Title: Mus musculus Kiaa0232 – Uncharacterized protein KIAA0232

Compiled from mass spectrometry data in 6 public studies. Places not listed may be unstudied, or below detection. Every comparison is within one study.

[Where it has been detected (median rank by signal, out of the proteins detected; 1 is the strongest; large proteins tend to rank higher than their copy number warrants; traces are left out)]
- liver — rank 4300 of 6500 (1 study)

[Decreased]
- primary hepatocytes isolated from liver of adult male C57BL/6NTac mice and 2D-cultured vs liver of adult male C57BL/6NTac mice; 24 h 2D culture of primary hepatocytes vs whole liver: quantified only in Liver (n=8)

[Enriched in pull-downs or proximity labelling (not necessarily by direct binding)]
- affinity pull-downs from cultured mouse cells; wild-type bait pull-down vs control pull-down: quantified only in wild-type bait (n=3)
- biotinylated proteins captured from hippocampal CA1 pyramidal neurons of mice; Homer1 intrabody-TurboID vs control TurboID: 8.4-fold (n=4)

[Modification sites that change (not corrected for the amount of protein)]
- S155 phosphorylation (Q80U59): mouse 3T3-L1 adipocytes differentiated in culture; antimycin A vs untreated, both insulin-stimulated: 1.6-fold higher (n=4)
- S226 phosphorylation (Q80U59): ULK1/ULK2 double knockout mouse embryonic fibroblasts; HBSS starvation (1 h) vs fed DMEM, in ULK1-re-expressing cells: 1.7-fold higher (n=5)
- S839 phosphorylation (Q80U59): mouse 3T3-L1 adipocytes differentiated in culture; dexamethasone vs untreated, both insulin-stimulated: 3-fold higher (n=4)